Phosphoproteome changes in mouse 3T3-L1 adipocytes after 2 h BCNU plus auranofin, without insulin [1-157 of 314]

Differentiated mouse 3T3-L1 adipocytes were treated for 2 hours with carmustine (BCNU) and auranofin and compared with untreated cells, none of them stimulated with insulin. BCNU blocks glutathione reductase and auranofin blocks thioredoxin reductase. The combination therefore removes the cell's main defences against peroxide and drives widespread cysteine oxidation.

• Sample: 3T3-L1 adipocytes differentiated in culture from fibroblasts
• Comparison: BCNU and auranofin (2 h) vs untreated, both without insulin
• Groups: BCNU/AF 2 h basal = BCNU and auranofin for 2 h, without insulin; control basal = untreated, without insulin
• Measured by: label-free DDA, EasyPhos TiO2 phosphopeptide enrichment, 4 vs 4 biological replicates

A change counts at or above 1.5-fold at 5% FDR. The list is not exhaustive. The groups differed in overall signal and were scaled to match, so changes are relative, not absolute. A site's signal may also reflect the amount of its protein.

Of 9451 phosphorylation sites compared, 193 were higher and 121 lower in “BCNU/AF 2 h basal” than in “control basal”.

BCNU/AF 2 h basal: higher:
Gene	Residue	Accession	Factor	Consistent replicates	q
8030462N17Rik	S67	Q0VAW6	14x	2/2	0.01
Nfib	S292	P97863	8.1x	2/2	0.02
Mapk14	T180	P47811	7.2x	4/4	0.004
Mideas	T620	E9Q2I4	7.1x	4/4	0.003
Snx2	T104	Q9CWK8	7.1x	4/4	0.01
Gga2	S418	Q6P5E6	7x	4/4	0.009
Flna	T1750	Q8BTM8	6.4x	4/4	0.001
Mapk14	Y182	P47811	5.9x	4/4	0.002
Atf7	T326	Q8R0S1	5.2x	4/4	0.003
Pcm1	S93	Q9R0L6	5.1x	4/4	0.001
Ric1	T991	Q69ZJ7	5.1x	2/2	0.03
Rbm7	S136	Q9CQT2	4.8x	4/4	0.01
Nelfe	S51	P19426	4.7x	4/4	0.002
Ric1	S1036	Q69ZJ7	4.6x	3/3	0.003
Twf1	S143	Q91YR1	4.6x	3/3	0.05
Rhbdf2	S295	Q80WQ6	4.5x	4/4	0.005
Atf7	T51	Q8R0S1	4.5x	4/4	0.001
Cic	S421	Q924A2	4.4x	4/4	0.04
Sash1	S1014	P59808	4.3x	4/4	0.02
Rps6ka4	S343	Q9Z2B9	4.3x	4/4	0.003
Ahnak2	T540	E9PYB0	4.3x	4/4	0.01
Setd1a	T1174	E9PYH6	4.3x	3/3	0.006
Lima1	S735	Q9ERG0	4.2x	4/4	0.001
Fam8a1	S31	Q3URQ4	4.2x	4/4	0.01
Svil	S220	Q8K4L3	4.2x	4/4	0.001
Rps6ka4	T687	Q9Z2B9	4.2x	4/4	0.01
Setd1a	S1176	E9PYH6	4.2x	2/2	0.02
Rps6ka4	S347	Q9Z2B9	4.2x	4/4	0.001
Zmynd8	S400	A2A482	4.1x	4/4	0.01
Prkag2	S161	Q91WG5	4.1x	4/4	0.02
Mapk3	Y205	Q63844	4x	4/4	0.001
Tom1	S462	O88746	3.9x	4/4	0.009
Mapk1	T183	P63085	3.9x	4/4	0.001
Cobll1	S770	Q3UMF0	3.9x	4/4	0.001
Ugdh	T474	O70475	3.9x	3/3	0.01
Trip11	S1961	E9Q512	3.9x	4/4	0.003
Mapk1	Y185	P63085	3.8x	4/4	0.001
Zc3h11a	S740	Q6NZF1	3.8x	4/4	0.002
Ric1	T995	Q69ZJ7	3.8x	2/2	0.01
Zc3h11a	S743	Q6NZF1	3.6x	3/3	0.01
Srrm2	S1355	Q8BTI8	3.6x	3/3	0.003
Mavs	S220	Q8VCF0	3.6x	3/3	0.003
Thoc5	T328	Q8BKT7	3.5x	4/4	0.009
Larp1	S743	Q6ZQ58	3.5x	4/4	0.003
Nbn	S398	Q9R207	3.5x	4/4	0.03
Ric1	S1016	Q69ZJ7	3.5x	4/4	0.02
Mepce	S126	Q8K3A9	3.5x	4/4	0.009
Etv3	S245 and/or S250	Q8R4Z4	3.5x	4/4	0.01
Tpr	S2223	F6ZDS4	3.5x	4/4	0.001
Dnaja2	S78	Q9QYJ0	3.5x	3/3	0.02
Atf7	T53	Q8R0S1	3.5x	4/4	0.01
Cfl2	S3	P45591	3.4x	3/3	0.009
Sympk	S494	Q80X82	3.4x	4/4	0.02
Mtx3	S311	D3YTP3	3.4x	3/3	0.03
Mapk3	T203	Q63844	3.4x	4/4	0.001
Mdm2	S161	P23804	3.3x	4/4	0.001
Pitpnm1	S600	O35954	3.3x	4/4	0.001
Golga3	S1479	P55937	3.3x	4/4	0.004
Mdc1	S732	Q5PSV9	3.3x	4/4	0.001
Parp3	S8	Q3ULW8	3.3x	3/3	0.02
Jund	S100	P15066	3.3x	3/3	0.02
Hcfc1	S666	Q61191	3.3x	4/4	0.004
Zc3h11a	S289	Q6NZF1	3.2x	4/4	0.001
Phf14	S828	Q9D4H9	3.2x	2/2	0.04
Sec16a	S2043	E9QAT4	3.2x	4/4	0.01
Cic	S2275	Q924A2	3.2x	3/3	0.003
Mideas	T647 and/or S653	E9Q2I4	3.1x	4/4	0.003
Chchd2	S45	Q9D1L0	3.1x	4/4	0.01
Ppp1r12c	S411	Q3UMT1	3.1x	3/3	0.03
Atf2	T51	P16951	3.1x	4/4	0.01
Pnn	S66	O35691	3.1x	4/4	0.009
Ahnak	T4950	E9Q616	3.1x	3/3	0.01
Cttn	S113	Q60598	3.1x	3/3	0.03
Dync1li1	S516	Q8R1Q8	3x	4/4	0.002
Nedd4	S309	P46935	3x	4/4	0.003
Sin3a	T284	Q60520	3x	3/3	0.03
Dab2ip	S995	Q3UHC7	3x	3/3	0.01
Rps6	S240	P62754	3x	4/4	0.02
Dync1li1	T513	Q8R1Q8	3x	4/4	0.004

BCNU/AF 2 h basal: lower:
Symbol	Site	Accession	Factor	Consistent replicates	q
Dock1	S1858	Q8BUR4	25x	2/2	0.02
Stim1	S521	P70302	13x	2/2	0.004
Tanc1	S1462	Q0VGY8	10x	2/2	0.04
Rasa3	S830	Q60790	9.8x	3/3	0.02
Lpar1	T338	P61793	8.1x	2/2	0.02
Tfeb	S108	Q9R210	3.7x	4/4	0.002
Plec	S4625	Q9QXS1	3.4x	4/4	0.006
Rbms2	T38	Q8VC70	3.3x	3/3	0.01
Atn1	S107	O35126	3.3x	2/2	0.03
Xpc	S93	P51612	3.3x	4/4	0.03
Vim	T20	P20152	3.3x	3/3	0.04
Vcan	S2585	Q62059	3.2x	4/4	0.009
Sipa1l1	S1149	Q8C0T5	3.1x	3/3	0.004
Plec	S4392	Q9QXS1	3.1x	4/4	0.04
Tfeb	S113	Q9R210	3.1x	4/4	0.003
Triobp	S1603	Q99KW3	3x	3/3	0.04
Deptor	S244	Q570Y9	3x	4/4	0.009
Rb1cc1	S643	Q9ESK9	2.9x	3/3	0.03
Sipa1l1	S1234	Q8C0T5	2.9x	3/3	0.01
Sh3pxd2a	S420	O89032	2.9x	4/4	0.005
Prrx1	S21	P63013	2.8x	3/3	0.01
Pdlim2	S134	Q8R1G6	2.8x	4/4	0.04
Pdlim2	S204	Q8R1G6	2.6x	4/4	0.006
Sorbs3	S412	Q9R1Z8	2.6x	4/4	0.002
Foxo3	S283	Q9WVH4	2.6x	4/4	0.02
Rabgef1	S124	Q9JM13	2.6x	4/4	0.01
Vcan	S2586	Q62059	2.6x	4/4	0.02
Itsn1	S979	Q9Z0R4	2.6x	4/4	0.02
Fat4	S4878	Q2PZL6	2.5x	4/4	0.02
Rai14	S318	Q9EP71	2.5x	4/4	0.03
Irs1	S340	P35569	2.5x	4/4	0.04
Tjp1	S912	P39447	2.4x	3/3	0.006
Wtip	S29	Q7TQJ8	2.4x	4/4	0.04
Stim1	S660	P70302	2.4x	4/4	0.02
Plec	S4620	Q9QXS1	2.4x	4/4	0.03
Phldb1	S374	Q6PDH0	2.4x	3/3	0.01
Txnl1	S113	Q8CDN6	2.4x	3/3	0.01
Sh3pxd2a	S1034	O89032	2.4x	4/4	0.003
Med1	S1435	Q925J9	2.4x	4/4	0.03
Map4	S1046	P27546	2.4x	4/4	0.02
Fnbp1	S299	Q80TY0	2.3x	4/4	0.02
Ifi202	S37	Q9R002	2.3x	2/2	0.04
Tagln2	S163	Q9WVA4	2.3x	4/4	0.01
Jcad	S1248	Q5DTX6	2.3x	2/2	0.02
Sh2b2	S106	Q9JID9	2.3x	3/3	0.03
Arhgap23	S421	Q69ZH9	2.3x	3/3	0.01
Ahnak	S5099	E9Q616	2.3x	4/4	0.009
Arhgef40	S959	Q3UPH7	2.2x	4/4	0.002
Ranbp10	S365	Q6VN19	2.2x	4/4	0.03
Dclk1	S352	Q9JLM8	2.2x	4/4	0.02
Septin9	T143	Q80UG5	2.2x	4/4	0.01
Mink1	S746	Q9JM52	2.2x	4/4	0.009
Cdc42ep1	S210	Q91W92	2.2x	4/4	0.006
Araf	S255	P04627	2.1x	4/4	0.006
Agfg1	T177	Q8K2K6	2.1x	4/4	0.005
Palld	S1146	Q9ET54	2.1x	4/4	0.01
Cdc42ep4	S64	Q9JM96	2.1x	4/4	0.01
Smg9	S32	Q9DB90	2.1x	4/4	0.005
Mprip	S992	P97434	2.1x	4/4	0.01
Map4k4	S561	P97820	2.1x	3/3	0.009
Sipa1l1	S1249	Q8C0T5	2.1x	3/3	0.04
Zcchc24	S65	B2RVL6	2.1x	4/4	0.03
Ksr1	T256	Q61097	2.1x	4/4	0.03
Mylk	S1798	Q6PDN3	2.1x	4/4	0.04
Dnmbp	T616	Q6TXD4	2x	3/3	0.05
Sipa1l1	S1507	Q8C0T5	2x	4/4	0.006
Prrc2a	T782	Q7TSC1	2x	4/4	0.03
Gas7	S108	Q60780	2x	3/3	0.02
Flnc	S2234	Q8VHX6	2x	4/4	0.009
Dennd5a	T1079	Q6PAL8	2x	4/4	0.004
Ubxn6	S36	Q99PL6	2x	4/4	0.009
Flna	S1084	Q8BTM8	2x	4/4	0.04
Dclk1	S36	Q9JLM8	2x	4/4	0.01
Zrsr2-ps1	S418	Q64707	2x	4/4	0.04
Scarf2	S638	P59222	2x	4/4	0.005
Arhgef17	S906	Q80U35	1.9x	4/4	0.02
Cep170b	S1341	Q80U49	1.9x	4/4	0.02
Tanc1	S64	Q0VGY8	1.9x	4/4	0.02

Stress signalling is prominent among the increases: the activation-loop sites of p38 MAPK (Mapk14 T180 and Y182) rise, as do sites on its downstream targets ATF7 and MSK2 (Rps6ka4). Some sites that insulin normally induces, such as Gga2 S418 and Setd1a T1174, also rise from a low baseline, though they stay far below insulin-stimulated levels. This fits the known ability of oxidants to partly mimic growth-factor signalling.